## mtr (Tryptophan-specific transport protein) in Escherichia coli

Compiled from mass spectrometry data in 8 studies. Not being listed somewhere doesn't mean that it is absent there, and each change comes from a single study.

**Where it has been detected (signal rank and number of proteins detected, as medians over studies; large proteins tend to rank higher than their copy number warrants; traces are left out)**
* cultured cells; no. 1200 of 2200 (7 studies, 310 to 1700)

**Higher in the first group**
* glucose plus casamino acids vs glucose only, wild type, in Escherichia coli BW25113 cells grown in M9 minimal medium: quantified only in WT CAA (n=3)
* glucose plus casamino acids vs glucose only, argR deletion, in Escherichia coli BW25113 cells grown in M9 minimal medium: quantified only in argR CAA (n=3)

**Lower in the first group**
* nitroxoline-resistant mutant M1 vs wild type, in Escherichia coli ATCC 25922 grown to early stationary phase in Mueller-Hinton broth: 7.9-fold (n=4)
* nitroxoline-resistant mutant M7 vs wild type, in Escherichia coli ATCC 25922 grown to early stationary phase in Mueller-Hinton broth: 15-fold (n=4)
* corramycin (0.125x MIC) vs DMSO, in Escherichia coli ATCC 25922 cells grown in LB to early stationary phase: 1.5-fold (n=4)
* tolC ybjP double deletion vs wild type, stationary phase, in Escherichia coli BW25113 cells grown in Mueller Hinton broth, stationary phase: 1.7-fold (n=3)